Homo sapiens Zinc finger CCCH domain-containing protein 10 (ZC3H10)

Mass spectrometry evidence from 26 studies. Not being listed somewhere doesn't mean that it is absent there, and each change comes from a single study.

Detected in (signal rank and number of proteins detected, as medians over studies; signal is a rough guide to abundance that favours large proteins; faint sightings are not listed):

• LM2 cells	no. 3400 of 7100 (1 study)
• Flp-In T-REx 293 cells	no. 4000 of 8300 (1 study)
• SEM cells	no. 5000 of 8100 (1 study)
• Ramos cells	no. 4700 of 6800 (1 study)
• 22Rv1 cells	no. 4900 of 7300 (1 study)
• CD4+ T cells	no. 5200 of 7700 (1 study)
• induced pluripotent stem cells	no. 6000 of 9600 (1 study)
• A549 cells (Homo sapiens with Influenza A virus)	no. 5800 of 8600 (1 study)
• T-REx-293 cells	no. 6000 of 8900 (1 study)
• embryoid bodies	no. 6300 of 9500 (1 study)
• D283 Med cells	no. 6700 of 9600 (1 study)

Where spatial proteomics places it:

• nucleus	NCI-H1975 cells, NCI-H2009 cells, NCI-H727 cells
• high-density nucleosol, including ribosome	MCF7 cells, U251 cells

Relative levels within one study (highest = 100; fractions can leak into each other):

• bone cancer cell lines 100, haematopoietic and lymphoid cancer cell lines 93, autonomic ganglia cancer cell lines 85, urinary tract cancer cells 77, down to biliary tract cancer cell lines 19
• T47D cells 100, CAL-51 cells 83, MCF7 cells 67, MDA-MB-157 cells 59, down to BT-20 cells 30
• HCC1599 cells 100, BT-549 cells 67, MDA-MB-453 cells 53, MDA-MB-231 cells 51, down to MDA-MB-468 cells 45

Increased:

• early-stage non-small cell lung cancer tumours; large cell neuroendocrine carcinoma vs adenocarcinoma: 1.4-fold (n=10)

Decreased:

• cultured human cells; covalent PIN1 inhibitor CL41 vs DMSO: 1.4-fold (n=2)
• embryoid bodies differentiated from human HS980 embryonic stem cells vs human HS980 embryonic stem cells; embryoid body differentiation vs undifferentiated stem cells: 1.3-fold (n=3)
• human iPSC-derived cells carrying doxycycline-inducible NGN2, cultured feeder-free; day 7 of neuronal induction vs undifferentiated iPSCs: 2.8-fold (n=3)
• human induced pluripotent stem cells differentiated into keratinocytes in culture; day 17 of differentiation vs day 0: 2.1-fold (n=5)
• human Ff-I01 iPSCs differentiated into hepatocyte-like cells in 2D culture; day 4 of differentiation vs day 0 iPSCs: 1.6-fold (n=2)
• human Ff-I01 iPSCs differentiated into hepatocyte-like cells in 2D culture; day 7 of differentiation vs day 0 iPSCs: 1.5-fold (n=3)
• human Ff-I01 iPSCs differentiated into hepatocyte-like cells in 2D culture; day 11 of differentiation vs day 0 iPSCs: 1.5-fold (n=3)
• human Ff-I01 iPSCs differentiated into hepatocyte-like cells in 2D culture; day 13 of differentiation vs day 0 iPSCs: 1.8-fold (n=3)
• human Ff-I01 iPSCs differentiated into hepatocyte-like cells in 2D culture; day 21 of differentiation vs day 0 iPSCs: 2.3-fold (n=3)
• human LNCaP cells; compound T (48 h) vs DMSO: 2.2-fold (n=3)
• human NCI-H660 cells; compound T (48 h) vs DMSO: 1.6-fold (n=3)
• human PANC-1 pancreatic cancer cells; RMC-7977 (168 h) vs DMSO: 1.9-fold (n=3)

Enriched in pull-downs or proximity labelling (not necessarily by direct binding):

• GlcNAz click-chemistry pull-downs from human HEK293T cells; GlcNAz labeling vs no GlcNAz: 11-fold (n=3)
• centrosome-bait immunoprecipitates from iPSC-derived human neural stem cells (day 15); CEP63 pull-down vs no-antibody control, DMSO-treated: quantified only in CEP63 DMSO (n=4)
• neutravidin pull-downs of biotinylated proteins from human NB4 cells expressing BirA ligase; C/EBPα p42-BirA vs BirA alone: 16-fold (n=8)
• neutravidin pull-downs of biotinylated proteins from human NB4 cells expressing BirA ligase; C/EBPα p30-BirA vs BirA alone: 21-fold (n=4)

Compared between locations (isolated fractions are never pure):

• Homo sapiens CD4+ T cells; nucleus vs cytosol, resting cells: 7.1-fold higher (n=3)